Title: fliC – Flagellin in Clostridioides difficile [Q18CX7]

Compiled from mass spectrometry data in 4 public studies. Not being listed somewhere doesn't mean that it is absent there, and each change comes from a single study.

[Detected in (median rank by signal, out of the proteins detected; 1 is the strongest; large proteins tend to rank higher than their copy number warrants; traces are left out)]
  cultured cells; rank 17 of 1600 (3 studies, 2 to 39)
  cultured cells (Clostridioides difficile with Agathobacter rectalis); rank 67 of 1700 (1 study)

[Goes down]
  Clostridioides difficile 630 grown anaerobically in mGAM medium | co-culture with Agathobacter rectalis vs mono-culture | 2.2x (n=4)
  spores of Clostridioides difficile 630 vs vegetative cells of Clostridioides difficile 630 grown in culture | spores vs vegetative cells | 2.4x (n=3)